Smad4 (Mothers against decapentaplegic homolog 4), Rattus norvegicus

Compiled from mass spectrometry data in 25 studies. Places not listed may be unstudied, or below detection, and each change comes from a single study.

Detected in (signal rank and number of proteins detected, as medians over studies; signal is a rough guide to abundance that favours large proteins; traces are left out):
INS-1 832/13 cells	#1500 of 3200 (1 study)
INS-1E cells	#2900 of 10000 (1 study)
heart ventricle	#1500 of 2100 (1 study)
PC12 cells	#1800 of 2900 (2 studies, 1200 to 2400)
thymus	#2200 of 3800 (1 study)
cultured neuronal cells	#2800 of 6300 (1 study)
cerebellum molecular layer	#2600 of 5100 (1 study)
frontal cortex	#2900 of 5800 (2 studies, 2800 to 2900)
R28 cells	#2600 of 4200 (1 study)
nucleus accumbens	#3100 of 5900 (2 studies, 2000 to 4300)
cerebellar white matter	#2900 of 4900 (1 study)
NR8383 cells	#3300 of 6000 (1 study)
neurointermediate lobe of pituitary	#3800 of 7400 (2 studies, 3500 to 4000)
INS-1 cells	#3100 of 5000 (1 study)
cortical neurons	#3100 of 4700 (1 study)
bone marrow mesenchymal stromal cells	#3900 of 7300 (1 study)
heart primordium	#4000 of 7200 (1 study)
left ventricle	#3800 of 5400 (1 study)
heart	#4200 of 6700 (1 study)
cardiomyocytes	#3800 of 5500 (1 study)
left atrium	#3900 of 5600 (1 study)
right atrium	#3900 of 5700 (1 study)
hippocampus	#4800 of 8500 (2 studies, 4500 to 5100)
primitive heart tube	#4600 of 7100 (1 study)

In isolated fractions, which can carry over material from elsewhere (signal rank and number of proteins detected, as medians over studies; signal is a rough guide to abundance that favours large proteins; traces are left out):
INS-1E cells, cytoplasm	#1600 of 6800 (1 study)

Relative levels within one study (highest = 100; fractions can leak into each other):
fractions of INS-1E cells: cytoplasm 100, whole 41, membranes 13, nucleus 9

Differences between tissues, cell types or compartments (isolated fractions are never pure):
cytoplasm vs total lysate [Rattus norvegicus INS-1E cells]: 1.8-fold higher (n=3)
membrane fraction vs total lysate [Rattus norvegicus INS-1E cells]: 3.7-fold lower (n=3)
nucleus vs total lysate [Rattus norvegicus INS-1E cells]: 4.6-fold lower (n=3)